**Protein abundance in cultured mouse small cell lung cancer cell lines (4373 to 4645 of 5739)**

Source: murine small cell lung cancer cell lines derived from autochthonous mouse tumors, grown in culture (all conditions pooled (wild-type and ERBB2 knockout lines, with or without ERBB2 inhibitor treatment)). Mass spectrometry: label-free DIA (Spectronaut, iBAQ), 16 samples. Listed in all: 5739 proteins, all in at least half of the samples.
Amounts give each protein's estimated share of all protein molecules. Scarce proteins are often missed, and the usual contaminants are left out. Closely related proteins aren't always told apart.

Gemin2, Gem-associated protein 2 [Q9CQQ4]  3.2 ppm
Q91Z58, Uncharacterized protein C6orf132 homolog  3.2 ppm, detected in 12 of 16
Tinagl1, Tubulointerstitial nephritis antigen-like [Q99JR5]  3.2 ppm
Traf6, TNF receptor-associated factor 6 [P70196]  3.2 ppm
Sema7a, Semaphorin-7A [Q9QUR8]  3.2 ppm, detected in 11 of 16
Thnsl1, Threonine synthase-like 1 [Q8BH55]  3.1 ppm
Irgq, Immunity-related GTPase family Q protein [Q8VIM9]  3.1 ppm
Mkrn2, E3 ubiquitin-protein ligase makorin-2 [Q9ERV1]  3.1 ppm
Pan3, PAN2-PAN3 deadenylation complex subunit Pan3 [Q640Q5]  3.1 ppm
Nelfcd, Negative elongation factor D [Q922L6]  3.1 ppm
Castor2, Cytosolic arginine sensor for mTORC1 subunit 2 [Q8CAB8]  3.1 ppm
Cbr3, Carbonyl reductase [NADPH] 3 [Q8K354]  3.1 ppm, detected in 15 of 16
Echdc1, Ethylmalonyl-CoA decarboxylase [Q9D9V3]  3.1 ppm
Csrp2, Cysteine and glycine-rich protein 2 [P97314]  3.1 ppm, detected in 13 of 16
Avl9, Late secretory pathway protein AVL9 homolog [Q80U56]  3.1 ppm
Ocrl, Inositol polyphosphate 5-phosphatase OCRL [Q6NVF0]  3.1 ppm
Srgap2, SLIT-ROBO Rho GTPase-activating protein 2 [Q91Z67]  3.1 ppm
Vps50, Syndetin [Q8CI71]  3.1 ppm
Pex16, Peroxisomal membrane protein PEX16 [Q91XC9]  3.1 ppm
Vps39, Vam6/Vps39-like protein [Q8R5L3]  3.1 ppm
Nudt16, U8 snoRNA-decapping enzyme [Q6P3D0]  3.1 ppm
Asf1b, Histone chaperone ASF1B [Q9DAP7]  3.1 ppm
Bak1, Bcl-2 homologous antagonist/killer [O08734]  3.1 ppm
Hdac3, Histone deacetylase 3 [O88895]  3.1 ppm
Grhl2, Grainyhead-like protein 2 homolog [Q8K5C0]  3 ppm, detected in 12 of 16
Grpel2, GrpE protein homolog 2, mitochondrial [O88396]  3 ppm
Wapl, Wings apart-like protein homolog [Q65Z40]  3 ppm
Smad5, Mothers against decapentaplegic homolog 5 [P97454]  3 ppm
Wrap53, Telomerase Cajal body protein 1 [Q8VC51]  3 ppm
Glmn, Glomulin [Q8BZM1]  3 ppm
Ghitm, Growth hormone-inducible transmembrane protein [Q91VC9]  3 ppm, detected in 11 of 16
Arhgap12, Rho GTPase-activating protein 12 [Q8C0D4]  3 ppm
Rbm33, RNA-binding protein 33 [Q9CXK9]  3 ppm
Tbc1d8b, TBC1 domain family member 8B [A3KGB4]  3 ppm
Cnot11, CCR4-NOT transcription complex subunit 11 [Q9CWN7]  3 ppm
Tbc1d23, TBC1 domain family member 23 [Q8K0F1]  3 ppm
Heatr6, HEAT repeat-containing protein 6 [Q6P1G0]  3 ppm
Slc38a10, Solute carrier family 38 member 10 [Q5I012]  3 ppm
Xrn1, 5'-3' exoribonuclease 1 [P97789]  3 ppm
Atp11c, Phospholipid-transporting ATPase 11C [Q9QZW0]  3 ppm
Ubac1, Ubiquitin-associated domain-containing protein 1 [Q8VDI7]  3 ppm
Acap2, Arf-GAP with coiled-coil, ANK repeat and PH domain-containing protein 2 [Q6ZQK5]  3 ppm
Vps53, Vacuolar protein sorting-associated protein 53 homolog [Q8CCB4]  3 ppm
Naa16, N-alpha-acetyltransferase 16, NatA auxiliary subunit [Q9DBB4]  3 ppm
Gpatch11, G patch domain-containing protein 11 [Q3UFS4]  3 ppm, detected in 14 of 16
Rufy1, RUN and FYVE domain-containing protein 1 [Q8BIJ7]  3 ppm
Mastl, Serine/threonine-protein kinase greatwall [Q8C0P0]  3 ppm
Bnip1, Vesicle transport protein SEC20 [Q6QD59]  3 ppm
Ddx49, Probable ATP-dependent RNA helicase DDX49 [Q4FZF3]  3 ppm
Adgre5, Adhesion G protein-coupled receptor E5 [Q9Z0M6]  3 ppm, detected in 12 of 16
Cmss1, Protein CMSS1 [Q9CZT6]  3 ppm
Mtpap, Poly(A) RNA polymerase, mitochondrial [Q9D0D3]  3 ppm
Lrch4, Leucine-rich repeat and calponin homology domain-containing protein 4 [Q921G6]  3 ppm
Mgme1, Mitochondrial genome maintenance exonuclease 1 [Q9CXC3]  3 ppm, detected in 12 of 16
Zfand5, AN1-type zinc finger protein 5 [O88878]  3 ppm
Ptdss1, Phosphatidylserine synthase 1 [Q99LH2]  3 ppm
Mpp7, MAGUK p55 subfamily member 7 [Q8BVD5]  2.9 ppm
Ap4s1, AP-4 complex subunit sigma-1 [Q9WVL1]  2.9 ppm
Dvl3, Segment polarity protein dishevelled homolog DVL-3 [Q61062]  2.9 ppm, detected in 15 of 16
Dtnb, Dystrobrevin beta [O70585]  2.9 ppm
Ndufaf3, NADH dehydrogenase [ubiquinone] 1 alpha subcomplex assembly factor 3 [Q9JKL4]  2.9 ppm, detected in 13 of 16
Adar, Double-stranded RNA-specific adenosine deaminase [Q99MU3]  2.9 ppm
Rab38, Ras-related protein Rab-38 [Q8QZZ8]  2.9 ppm, detected in 12 of 16
Gcc1, GRIP and coiled-coil domain-containing protein 1 [Q9D4H2]  2.9 ppm
Cdk17, Cyclin-dependent kinase 17 [Q8K0D0]  2.9 ppm
Usp16, Ubiquitin carboxyl-terminal hydrolase 16 [Q99LG0]  2.9 ppm
Synrg, Synergin gamma [Q5SV85]  2.9 ppm
Rrp1, Ribosomal RNA processing protein 1 homolog A [P56183]  2.9 ppm
Ell, RNA polymerase II elongation factor ELL [O08856]  2.9 ppm
Grk6, G protein-coupled receptor kinase 6 [O70293]  2.9 ppm
Thada, tRNA (32-2'-O)-methyltransferase regulator THADA [A8C756]  2.9 ppm
Rab5b, Ras-related protein Rab-5B [P61021]  2.9 ppm
Kif5a, Kinesin heavy chain isoform 5A [P33175]  2.9 ppm
Man2b2, Epididymis-specific alpha-mannosidase [O54782]  2.9 ppm
Rfx1, MHC class II regulatory factor RFX1 [P48377]  2.9 ppm
Akr1c18, Aldo-keto reductase family 1 member C18 [Q8K023]  2.9 ppm, detected in 10 of 16
Dhx8, ATP-dependent RNA helicase DHX8 [A2A4P0]  2.9 ppm
Scfd2, Sec1 family domain-containing protein 2 [Q8BTY8]  2.9 ppm
Rab4a, Ras-related protein Rab-4A [P56371]  2.9 ppm
Rab8b, Ras-related protein Rab-8B [P61028]  2.9 ppm
Dlg3, Disks large homolog 3 [P70175]  2.9 ppm
Rmc1, Regulator of MON1-CCZ1 complex [Q8VC42]  2.9 ppm
Ints6, Integrator complex subunit 6 [Q6PCM2]  2.9 ppm
Nek6, Serine/threonine-protein kinase Nek6 [Q9ES70]  2.9 ppm
Fam20b, Glycosaminoglycan xylosylkinase [Q8VCS3]  2.9 ppm, detected in 15 of 16
Gnai1, Guanine nucleotide-binding protein G(i) subunit alpha-1 [B2RSH2]  2.9 ppm
Renbp, N-acylglucosamine 2-epimerase [P82343]  2.8 ppm, detected in 9 of 16
Armt1, Damage-control phosphatase ARMT1 [A6H630]  2.8 ppm
Vps26c, Vacuolar protein sorting-associated protein 26C [O35075]  2.8 ppm
Uxs1, UDP-glucuronic acid decarboxylase 1 [Q91XL3]  2.8 ppm
Tbc1d5, TBC1 domain family member 5 [Q80XQ2]  2.8 ppm
Xpo4, Exportin-4 [Q9ESJ0]  2.8 ppm
Sipa1, Signal-induced proliferation-associated protein 1 [P46062]  2.8 ppm
Cog4, Conserved oligomeric Golgi complex subunit 4 [Q8R1U1]  2.8 ppm
Nacc1, Nucleus accumbens-associated protein 1 [Q7TSZ8]  2.8 ppm
Relb, Transcription factor RelB [Q04863]  2.8 ppm
Snx8, Sorting nexin-8 [Q8CFD4]  2.8 ppm
Arrb1, Beta-arrestin-1 [Q8BWG8]  2.8 ppm
Chd1l, Chromodomain-helicase-DNA-binding protein 1-like [Q9CXF7]  2.8 ppm
Mtmr1, Phosphatidylinositol-3-phosphate phosphatase MTMR1 [Q9Z2C4]  2.8 ppm
Sdcbp2, Syntenin-2 [Q99JZ0]  2.8 ppm, detected in 12 of 16
Znf512, Zinc finger protein 512 [Q69Z99]  2.8 ppm, detected in 14 of 16
Ap4m1, AP-4 complex subunit mu-1 [Q9JKC7]  2.8 ppm
Itprid2, Protein ITPRID2 [Q922B9]  2.8 ppm
Washc3, WASH complex subunit 3 [Q9CR27]  2.8 ppm
Pole2, DNA polymerase epsilon subunit 2 [O54956]  2.8 ppm, detected in 15 of 16
Dock8, Dedicator of cytokinesis protein 8 [Q8C147]  2.8 ppm
Rpap2, Putative RNA polymerase II subunit B1 CTD phosphatase Rpap2 [Q8VC34]  2.8 ppm, detected in 15 of 16
Serpinb5, Serpin B5 [P70124]  2.8 ppm, detected in 13 of 16
Fut8, Alpha-(1,6)-fucosyltransferase [Q9WTS2]  2.8 ppm
Gan, Gigaxonin [Q8CA72]  2.8 ppm
Hirip3, HIRA-interacting protein 3 [Q8BLH7]  2.7 ppm
Cnot6l, CCR4-NOT transcription complex subunit 6-like [Q8VEG6]  2.7 ppm
Mars2, Methionine--tRNA ligase, mitochondrial [Q499X9]  2.7 ppm
Bloc1s4, Biogenesis of lysosome-related organelles complex 1 subunit 4 [Q8VED2]  2.7 ppm
Ripor1, Rho family-interacting cell polarization regulator 1 [Q68FE6]  2.7 ppm
Sdr39u1, Epimerase family protein SDR39U1 [Q5M8N4]  2.7 ppm
Rpp38, Ribonuclease P protein subunit p38 [Q80UU2]  2.7 ppm
Tle5, TLE family member 5 [P63002]  2.7 ppm, detected in 8 of 16
Zc3h13, Zinc finger CCCH domain-containing protein 13 [E9Q784]  2.7 ppm
Egln1, Egl nine homolog 1 [Q91YE3]  2.7 ppm
Gpr107, Protein GPR107 [Q8BUV8]  2.7 ppm
Vps35l, VPS35 endosomal protein-sorting factor-like [Q8BWQ6]  2.7 ppm
Clasp2, CLIP-associating protein 2 [Q8BRT1]  2.7 ppm
Evpl, Envoplakin [Q9D952]  2.7 ppm, detected in 13 of 16
Cept1, Choline/ethanolaminephosphotransferase 1 [Q8BGS7]  2.7 ppm
Leng8, Leukocyte receptor cluster member 8 homolog [Q8CBY3]  2.7 ppm
Pakap, PALM2-AKAP2 fusion protein [O54931]  2.7 ppm, detected in 15 of 16
Vsig10, V-set and immunoglobulin domain-containing protein 10 [D3YX43]  2.7 ppm, detected in 12 of 16
Ubtd2, Ubiquitin domain-containing protein 2 [Q6PGH0]  2.7 ppm
Sfswap, Splicing factor, suppressor of white-apricot homolog [Q3USH5]  2.7 ppm
Alg11, GDP-Man:Man(3)GlcNAc(2)-PP-Dol alpha-1,2-mannosyltransferase [Q3TZM9]  2.7 ppm
Fam114a1, Protein Noxp20 [Q9D281]  2.7 ppm
Txndc15, Thioredoxin domain-containing protein 15 [Q6P6J9]  2.7 ppm
Yeats2, YEATS domain-containing protein 2 [Q3TUF7]  2.7 ppm
Klhl22, Kelch-like protein 22 [Q99JN2]  2.7 ppm
Sipa1l3, Signal-induced proliferation-associated 1-like protein 3 [G3X9J0]  2.7 ppm
Commd4, COMM domain-containing protein 4 [Q9CQ02]  2.7 ppm
Decr2, Peroxisomal 2,4-dienoyl-CoA reductase [(3E)-enoyl-CoA-producing] [Q9WV68]  2.7 ppm
Pkn1, Serine/threonine-protein kinase N1 [P70268]  2.7 ppm
Tmem263, Transmembrane protein 263 [Q9DAM7]  2.7 ppm, detected in 15 of 16
Mrpl2, Large ribosomal subunit protein uL2m [Q9D773]  2.6 ppm, detected in 15 of 16
Shroom4, Protein Shroom4 [Q1W617]  2.6 ppm
Usp25, Ubiquitin carboxyl-terminal hydrolase 25 [P57080]  2.6 ppm
Cwc25, Pre-mRNA-splicing factor CWC25 homolog [Q9DBF7]  2.6 ppm
Yeats4, YEATS domain-containing protein 4 [Q9CR11]  2.6 ppm
Eif1b, Eukaryotic translation initiation factor 1b [Q9CXU9]  2.6 ppm
Rassf8, Ras association domain-containing protein 8 [Q8CJ96]  2.6 ppm, detected in 13 of 16
Prnp, Major prion protein [P04925]  2.6 ppm, detected in 14 of 16
Dguok, Deoxyguanosine kinase, mitochondrial [Q9QX60]  2.6 ppm
Comp, Cartilage oligomeric matrix protein [Q9R0G6]  2.6 ppm, detected in 11 of 16
Stim1, Stromal interaction molecule 1 [P70302]  2.6 ppm
Diaph3, Protein diaphanous homolog 3 [Q9Z207]  2.6 ppm
Mapre3, Microtubule-associated protein RP/EB family member 3 [Q6PER3]  2.6 ppm
Taf5, Transcription initiation factor TFIID subunit 5 [Q8C092]  2.6 ppm
Mdc1, Mediator of DNA damage checkpoint protein 1 [Q5PSV9]  2.6 ppm
Stard7, StAR-related lipid transfer protein 7, mitochondrial [Q8R1R3]  2.6 ppm, detected in 14 of 16
Ptpn21, Tyrosine-protein phosphatase non-receptor type 21 [Q62136]  2.6 ppm
Serpinb1a, Leukocyte elastase inhibitor A [Q9D154]  2.6 ppm
Golga4, Golgin subfamily A member 4 [Q91VW5]  2.6 ppm
Vps41, Vacuolar protein sorting-associated protein 41 homolog [Q5KU39]  2.6 ppm
Map4k2, Mitogen-activated protein kinase kinase kinase kinase 2 [Q61161]  2.6 ppm, detected in 15 of 16
Psme4, Proteasome activator complex subunit 4 [Q5SSW2]  2.6 ppm
Nars2, Asparaginyl-tRNA synthetase [Q8BGV0]  2.6 ppm
Mboat7, Membrane-bound acylglycerophosphatidylinositol O-acyltransferase MBOAT7 [Q8CHK3]  2.6 ppm
Urgcp, Up-regulator of cell proliferation [Q5NCI0]  2.6 ppm
Dock9, Dedicator of cytokinesis protein 9 [Q8BIK4]  2.6 ppm
Znf830, Zinc finger protein 830 [Q8R1N0]  2.6 ppm
Rbbp6, E3 ubiquitin-protein ligase RBBP6 [P97868]  2.6 ppm
Sardh, Sarcosine dehydrogenase, mitochondrial [Q99LB7]  2.6 ppm
Fnbp1, Formin-binding protein 1 [Q80TY0]  2.6 ppm
Cnot4, CCR4-NOT transcription complex subunit 4 [Q8BT14]  2.6 ppm
Atxn3, Ataxin-3 [Q9CVD2]  2.6 ppm
Vipas39, Spermatogenesis-defective protein 39 homolog [Q8BGQ1]  2.6 ppm
Bcl2l11, Bcl-2-like protein 11 [O54918]  2.6 ppm
Mapk12, Mitogen-activated protein kinase 12 [O08911]  2.6 ppm, detected in 12 of 16
Pacc1, Proton-activated chloride channel [Q9D771]  2.6 ppm
Otud5, OTU domain-containing protein 5 [Q3U2S4]  2.6 ppm
Thap11, THAP domain-containing protein 11 [Q9JJD0]  2.6 ppm
Gpalpp1, GPALPP motifs-containing protein 1 [Q69ZC8]  2.5 ppm, detected in 15 of 16
Urm1, Ubiquitin-related modifier 1 [Q9D2P4]  2.5 ppm
Q8VCE4, Uncharacterized protein C9orf40 homolog  2.5 ppm
Tlk1, Serine/threonine-protein kinase tousled-like 1 [Q8C0V0]  2.5 ppm
Mast4, Microtubule-associated serine/threonine-protein kinase 4 [Q811L6]  2.5 ppm
Agap3, Arf-GAP with GTPase, ANK repeat and PH domain-containing protein 3 [Q8VHH5]  2.5 ppm
Alas1, 5-aminolevulinate synthase, non-specific, mitochondrial [Q8VC19]  2.5 ppm
Trrap, Transformation/transcription domain-associated protein [Q80YV3]  2.5 ppm
Zdhhc6, Palmitoyltransferase ZDHHC6 [Q9CPV7]  2.5 ppm, detected in 15 of 16
Pla2g12a, Group XIIA secretory phospholipase A2 [Q9EPR2]  2.5 ppm, detected in 15 of 16
Aktip, AKT-interacting protein [Q64362]  2.5 ppm
Nsun6, tRNA (cytosine(72)-C(5))-methyltransferase NSUN6 [Q7TS68]  2.5 ppm
Cit, Citron Rho-interacting kinase [P49025]  2.5 ppm
Wbp2, WW domain-binding protein 2 [P97765]  2.5 ppm, detected in 9 of 16
Gemin8, Gem-associated protein 8 [Q8BHE1]  2.5 ppm
Foxg1, Forkhead box protein G1 [Q60987]  2.5 ppm
Morc3, MORC family CW-type zinc finger protein 3 [F7BJB9]  2.5 ppm
Mafg, Transcription factor MafG [O54790]  2.5 ppm, detected in 14 of 16
Atf2, Cyclic AMP-dependent transcription factor ATF-2 [P16951]  2.5 ppm
Pknox1, Homeobox protein PKNOX1 [O70477]  2.5 ppm, detected in 14 of 16
Osbpl8, Oxysterol-binding protein-related protein 8 [B9EJ86]  2.5 ppm
Ppp1r12c, Protein phosphatase 1 regulatory subunit 12C [Q3UMT1]  2.5 ppm
Myd88, Myeloid differentiation primary response protein MyD88 [P22366]  2.5 ppm
Lclat1, Lysocardiolipin acyltransferase 1 [Q3UN02]  2.5 ppm
Cdc42bpa, Serine/threonine-protein kinase MRCK alpha [Q3UU96]  2.5 ppm
Fra10ac1, Protein FRA10AC1 homolog [Q8BP78]  2.5 ppm
Apaf1, Apoptotic protease-activating factor 1 [O88879]  2.5 ppm
Parp12, Protein mono-ADP-ribosyltransferase PARP12 [Q8BZ20]  2.5 ppm
Gse1, Genetic suppressor element 1 [Q3U3C9]  2.5 ppm
Sec61a2, Protein transport protein Sec61 subunit alpha isoform 2 [Q9JLR1]  2.5 ppm
Cenpe, Centromere-associated protein E [Q6RT24]  2.5 ppm
Serpine1, Plasminogen activator inhibitor 1 [P22777]  2.5 ppm
Ciao2a, Cytosolic iron-sulfur assembly component 2A [Q9DCL2]  2.5 ppm
Atg4b, Cysteine protease ATG4B [Q8BGE6]  2.5 ppm
Supt7l, STAGA complex 65 subunit gamma [Q9CZV5]  2.4 ppm, detected in 15 of 16
Itpripl2, Inositol 1,4,5-trisphosphate receptor-interacting protein-like 2 [Q3UV16]  2.4 ppm
Ccz1, Vacuolar fusion protein CCZ1 homolog [Q8C1Y8]  2.4 ppm
Tulp3, Tubby-related protein 3 [O88413]  2.4 ppm
Rpap1, RNA polymerase II-associated protein 1 [Q80TE0]  2.4 ppm
Elmo2, Engulfment and cell motility protein 2 [Q8BHL5]  2.4 ppm
Evl, Ena/VASP-like protein [P70429]  2.4 ppm
Smg8, Nonsense-mediated mRNA decay factor SMG8 [Q8VE18]  2.4 ppm
Mtrf1l, Peptide chain release factor 1-like, mitochondrial [Q8BJU9]  2.4 ppm, detected in 15 of 16
Aldh1l2, Mitochondrial 10-formyltetrahydrofolate dehydrogenase [Q8K009]  2.4 ppm, detected in 9 of 16
Dctn5, Dynactin subunit 5 [Q9QZB9]  2.4 ppm
Coq3, Ubiquinone biosynthesis O-methyltransferase, mitochondrial [Q8BMS4]  2.4 ppm
Npc1, NPC intracellular cholesterol transporter 1 [O35604]  2.4 ppm, detected in 14 of 16
Mau2, MAU2 chromatid cohesion factor homolog [Q9D2X5]  2.4 ppm
Aifm2, Ferroptosis suppressor protein 1 [Q8BUE4]  2.4 ppm
Pcf11, Pre-mRNA cleavage complex 2 protein Pcf11 [G3X9Z4]  2.4 ppm
Spint2, Kunitz-type protease inhibitor 2 [Q9WU03]  2.4 ppm, detected in 12 of 16
Pip4p2, Type 2 phosphatidylinositol 4,5-bisphosphate 4-phosphatase [Q9CZX7]  2.4 ppm
Lactb, Serine beta-lactamase-like protein LACTB, mitochondrial [Q9EP89]  2.4 ppm, detected in 15 of 16
Cdyl, Chromodomain Y-like protein [Q9WTK2]  2.4 ppm, detected in 15 of 16
Gcc2, GRIP and coiled-coil domain-containing protein 2 [Q8CHG3]  2.4 ppm
Klf5, Krueppel-like factor 5 [Q9Z0Z7]  2.4 ppm
Kifc3, Kinesin-like protein KIFC3 [O35231]  2.4 ppm
Dapp1, Dual adapter for phosphotyrosine and 3-phosphotyrosine and 3-phosphoinositide [Q9QXT1]  2.4 ppm, detected in 13 of 16
Ep400, E1A-binding protein p400 [Q8CHI8]  2.4 ppm
Bnip2, BCL2/adenovirus E1B 19 kDa protein-interacting protein 2 [O54940]  2.4 ppm
Lrp1, Prolow-density lipoprotein receptor-related protein 1 [Q91ZX7]  2.4 ppm
Cdk5rap1, Mitochondrial tRNA methylthiotransferase CDK5RAP1 [Q8BTW8]  2.4 ppm
Txnrd3, Thioredoxin reductase 3 [Q99MD6]  2.4 ppm, detected in 12 of 16
Etv6, Transcription factor ETV6 [P97360]  2.3 ppm
Sepsecs, O-phosphoseryl-tRNA(Sec) selenium transferase [Q6P6M7]  2.3 ppm, detected in 13 of 16
Akap10, A-kinase anchor protein 10, mitochondrial [O88845]  2.3 ppm
Dlgap5, Disks large-associated protein 5 [Q8K4R9]  2.3 ppm
Parp10, Protein mono-ADP-ribosyltransferase PARP10 [Q8CIE4]  2.3 ppm
Ltbp3, Latent-transforming growth factor beta-binding protein 3 [Q61810]  2.3 ppm
Sharpin, Sharpin [Q91WA6]  2.3 ppm
Nipbl, Nipped-B-like protein [Q6KCD5]  2.3 ppm
Aar2, Protein AAR2 homolog [Q9D2V5]  2.3 ppm
Pex11b, Peroxisomal membrane protein 11B [Q9Z210]  2.3 ppm
Stk39, STE20/SPS1-related proline-alanine-rich protein kinase [Q9Z1W9]  2.3 ppm
Col4a1, Collagen alpha-1(IV) chain [P02463]  2.3 ppm
Fbxo30, F-box only protein 30 [Q8BJL1]  2.3 ppm
Snx7, Sorting nexin-7 [Q9CY18]  2.3 ppm, detected in 15 of 16
Dcp2, m7GpppN-mRNA hydrolase [Q9CYC6]  2.3 ppm, detected in 14 of 16
Dennd4c, DENN domain-containing protein 4C [A6H8H2]  2.3 ppm
Plek2, Pleckstrin-2 [Q9WV52]  2.3 ppm, detected in 12 of 16
Nfkbie, NF-kappa-B inhibitor epsilon [O54910]  2.3 ppm
Trim47, E3 ubiquitin-protein ligase TRIM47 [Q8C0E3]  2.3 ppm, detected in 9 of 16
Gsdmd, Gasdermin-D [Q9D8T2]  2.3 ppm, detected in 13 of 16
Foxp1, Forkhead box protein P1 [P58462]  2.3 ppm
Ldb1, LIM domain-binding protein 1 [P70662]  2.3 ppm, detected in 15 of 16
Dhx33, ATP-dependent RNA helicase DHX33 [Q80VY9]  2.3 ppm
Cdc27, Cell division cycle protein 27 homolog [A2A6Q5]  2.3 ppm
Usp32, Ubiquitin carboxyl-terminal hydrolase 32 [F8VPZ3]  2.3 ppm
Tcp11l1, T-complex protein 11-like protein 1 [Q8BTG3]  2.3 ppm
Usp12, Ubiquitin carboxyl-terminal hydrolase 12 [Q9D9M2]  2.3 ppm
Ddx59, Probable ATP-dependent RNA helicase DDX59 [Q9DBN9]  2.3 ppm
Tbc1d10b, TBC1 domain family member 10B [Q8BHL3]  2.3 ppm
Strada, STE20-related kinase adapter protein alpha [Q3UUJ4]  2.3 ppm
Yipf6, Protein YIPF6 [Q8BR70]  2.3 ppm